## Phosphorylation sites in human RMS559 rhabdomyosarcoma cells treated with the pan-FGFR inhibitor LY2874455 versus FGF1 stimulation

RMS559 is a rhabdomyosarcoma cell line that carries an activating V550L mutation in the receptor tyrosine kinase FGFR4 and depends on FGFR4 signalling to proliferate. The cells were either stimulated with the growth factor FGF1 to boost FGFR activity or treated with LY2874455, a pan-FGFR kinase inhibitor. Phosphopeptides were then enriched and quantified label-free. Sites lower under the inhibitor are candidates for phosphorylation driven by FGFR signalling.

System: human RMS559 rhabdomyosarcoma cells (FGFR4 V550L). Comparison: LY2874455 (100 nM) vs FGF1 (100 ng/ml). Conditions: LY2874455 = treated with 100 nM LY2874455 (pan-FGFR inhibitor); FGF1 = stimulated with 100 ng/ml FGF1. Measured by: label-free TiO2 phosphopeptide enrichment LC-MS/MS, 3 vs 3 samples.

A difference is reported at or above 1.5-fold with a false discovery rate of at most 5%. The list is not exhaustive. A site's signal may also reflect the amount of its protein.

Of 4562 phosphorylation sites compared, 4 were higher and 48 lower in “LY2874455” than in “FGF1”.

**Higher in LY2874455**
Gene	Residue	Accession	Description	Fold change	q
BRD4	S1117	O60885	Bromodomain-containing protein 4	19x	0.04
CDC5L	T438	Q99459	Cell division cycle 5-like protein	5.4x	0.006
GTF3C1	S1068	Q12789	General transcription factor 3C polypeptide 1	3.8x	0.02
TBC1D4	S591	O60343	TBC1 domain family member 4	3.2x	0.04

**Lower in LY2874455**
Gene	Site	Accession	Protein name	Fold change	q
PHRF1	S1229	Q9P1Y6	PHD and RING finger domain-containing protein 1	36x	0.002
LMNA	S414	P02545	Prelamin-A/C	34x	0.03
TMCC1	S382	O94876	Transmembrane and coiled-coil domains protein 1	33x	0.001
TRIM28	S697	Q13263	Transcription intermediary factor 1-beta	33x	0.02
STMN1	S25	P16949	Stathmin	32x	0.02
CTNNB1	S675	P35222	Catenin beta-1	28x	0.04
RAB11A	Y8	P62491	Ras-related protein Rab-11A	24x	0.001
TRIM28	S624	Q13263	Transcription intermediary factor 1-beta	20x	0.002
RPS6	S235	P62753	Small ribosomal subunit protein eS6	20x	0.002
ZC3H11A	S758	O75152	Zinc finger CCCH domain-containing protein 11A	18x	0.02
PHLDB2	S468	Q86SQ0	Pleckstrin homology-like domain family B member 2	12x	0.01
EIF2S2	S2	P20042	Eukaryotic translation initiation factor 2 subunit 2	11x	0.006
RPS6	S236	P62753	Small ribosomal subunit protein eS6	8.3x	0.006
DDX3Y	S592	O15523	ATP-dependent RNA helicase DDX3Y	8x	0.002
NES	S945	P48681	Nestin	8x	0.02
RPS6	S240	P62753	Small ribosomal subunit protein eS6	8x	0.008
PHF2	S625	O75151	Lysine-specific demethylase PHF2	7.4x	0.04
SETX	S1366	Q7Z333	Probable helicase senataxin	6.7x	0.02
SPRY1	Y53	O43609	Protein sprouty homolog 1	6.7x	0.03
TRIM24	S1042	O15164	Transcription intermediary factor 1-alpha	6.6x	0.01
AHNAK	S5110	Q09666	Neuroblast differentiation-associated protein AHNAK	6.4x	0.002
ZNF22	S49	P17026	Zinc finger protein 22	6x	0.01
TRIM33	S1119	Q9UPN9	E3 ubiquitin-protein ligase TRIM33	5.8x	0.04
ZC3HC1	S407	Q86WB0	Zinc finger C3HC-type protein 1	5.5x	0.04
AFF4	S836	Q9UHB7	AF4/FMR2 family member 4	5.3x	0.03
REPS1	S709	Q96D71	RalBP1-associated Eps domain-containing protein 1	4.7x	0.04
CIC	S1082	Q96RK0	Protein capicua homolog	4.5x	0.02
PDCD4	S457	Q53EL6	Programmed cell death protein 4	4.3x	0.03
NUP153	S614	P49790	Nuclear pore complex protein Nup153	4.3x	0.006
INCENP	S72	Q9NQS7	Inner centromere protein	4.3x	0.02
NUP153	S338	P49790	Nuclear pore complex protein Nup153	4.2x	0.02
RPA1	S384	P27694	Replication protein A 70 kDa DNA-binding subunit	3.8x	0.008
SPRY2	Y55	O43597	Protein sprouty homolog 2	3.7x	0.01
MBD3	S85	O95983	Methyl-CpG-binding domain protein 3	3.6x	0.04
SLTM	S909	Q9NWH9	SAFB-like transcription modulator	3.5x	0.04
EIF3A	S881	Q14152	Eukaryotic translation initiation factor 3 subunit A	3.4x	0.04
SAFB	S604	Q15424	Scaffold attachment factor B1	3.3x	0.02
GPATCH8	S1107	Q9UKJ3	G patch domain-containing protein 8	3.1x	0.02
RBM34	S14	P42696	RNA-binding protein 34	3.1x	0.04
HNRNPK	S379	P61978	Heterogeneous nuclear ribonucleoprotein K	3x	0.02
RBMX/RBMXL1	S189	P38159	RNA-binding motif protein, X chromosome	2.9x	0.02
MYBBP1A	T1227	Q9BQG0	Myb-binding protein 1A	2.9x	0.04
VIM	S39	P08670	Vimentin	2.7x	0.04
RAB1A	T195	P62820	Ras-related protein Rab-1A	2.3x	0.04
PIK3C2A	S259	O00443	Phosphatidylinositol 4-phosphate 3-kinase C2 domain-containing subunit alpha	2.3x	0.04
SSRP1	S659	Q08945	FACT complex subunit SSRP1	2.3x	0.03
LARP1	S766	Q6PKG0	La-related protein 1	2.1x	0.04
EMSY	S209	Q7Z589	BRCA2-interacting transcriptional repressor EMSY	1.9x	0.04

Several sites that fall under LY2874455 lie on familiar receptor tyrosine kinase pathways: ribosomal protein S6 at S235, S236 and S240 (targets of S6 kinases downstream of mTOR and MAPK), PDCD4 S457 (an AKT site) and the FGFR feedback regulator sprouty-1 at Y53. Because the comparison is an inhibitor against FGF1-stimulated cells rather than against untreated cells, each change combines the effects of stimulation and inhibition and cannot be assigned to either alone.